**Caenorhabditis elegans Mitochondrial Ribosomal Protein, Small (mrps-21)**

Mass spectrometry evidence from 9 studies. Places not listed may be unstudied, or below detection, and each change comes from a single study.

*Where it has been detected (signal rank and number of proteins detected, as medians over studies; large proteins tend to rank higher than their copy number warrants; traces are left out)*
gonad; #1600 of 2500 (1 study)
whole body; #2400 of 5100 (3 studies, 1600 to 3100)
whole animal; #2600 of 4300 (1 study)
young adult; #3600 of 5200 (2 studies, 3300 to 3800)

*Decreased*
whole L1 larvae of Caenorhabditis elegans lin-52(n771) mutants; UV-B (60 mJ/cm2, 6 h) vs mock treatment: 1.8-fold (n=5)
whole adult C. elegans worms; day 5 vs day 1 of adulthood, wild type: 4.7-fold (n=4)

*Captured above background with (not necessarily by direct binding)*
oligo(dT) pull-downs from young adult wild-type Caenorhabditis elegans worms; UV-crosslinked vs non-crosslinked oligo(dT) capture, wild type: quantified only in WT crosslinked (n=2)
oligo(dT) pull-downs from young adult vhl-1(ok161) mutant Caenorhabditis elegans worms; UV-crosslinked vs non-crosslinked oligo(dT) capture, vhl-1(ok161) mutant: quantified only in vhl-1 crosslinked (n=2)

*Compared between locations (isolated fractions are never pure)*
Caenorhabditis elegans; gonad vs intestine, single-worm tissue: 4.9-fold higher (n=6)